ZnF_CDGSH domain-containing protein (CISD1), Gallus gallus

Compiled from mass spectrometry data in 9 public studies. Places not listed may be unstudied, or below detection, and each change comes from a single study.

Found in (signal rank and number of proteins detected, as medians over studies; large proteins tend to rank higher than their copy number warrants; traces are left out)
* breast muscle — #280 of 1300 (1 study)
* liver — #660 of 5300 (1 study)
* chondrogenic micromass culture — #780 of 5900 (1 study)
* midbrain — #990 of 5800 (1 study)
* brain — #1400 of 6300 (1 study)
* DT40 cells — #1300 of 5100 (2 studies, 1200 to 1500)

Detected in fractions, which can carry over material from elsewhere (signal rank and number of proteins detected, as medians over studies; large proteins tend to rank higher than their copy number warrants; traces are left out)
* pectoralis major muscle, sarcoplasmic reticulum — #160 of 1700 (1 study)

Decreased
* day 15 vs day 1 of chondrogenic culture — chondrogenic micromass cultures from chicken embryonic limb bud chondroprogenitor cells — 1.8x (n=3)

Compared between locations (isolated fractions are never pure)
* migrasomes (trypsin) vs cell body — Gallus gallus embryo cells — 1.5x higher (n=2)